Equus caballus WASF2 (Wiskott-Aldrich syndrome protein family member) [A0A9L0T0E5]

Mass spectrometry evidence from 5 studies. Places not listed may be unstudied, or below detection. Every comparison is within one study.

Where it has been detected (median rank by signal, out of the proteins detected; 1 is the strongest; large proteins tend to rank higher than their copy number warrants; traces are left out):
• endometrium — no. 930 of 2000 (1 study)
• deep digital flexor tendon — no. 1700 of 3900 (1 study)
• myofibroblasts — no. 1700 of 3200 (1 study)
• superficial digital flexor tendon — no. 2200 of 4600 (1 study)
• articular cartilage — no. 1800 of 3000 (1 study)
• left atrium — no. 2700 of 4500 (1 study)
• common digital extensor tendon — no. 2500 of 3800 (1 study)
• left ventricle — no. 2700 of 4500 (1 study)
• right ventricle — no. 2800 of 4600 (1 study)
• right atrium — no. 2900 of 4800 (1 study)

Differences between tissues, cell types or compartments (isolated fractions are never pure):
• Equus caballus | deep digital flexor tendon vs common digital extensor tendon | 1.6x higher (n=19)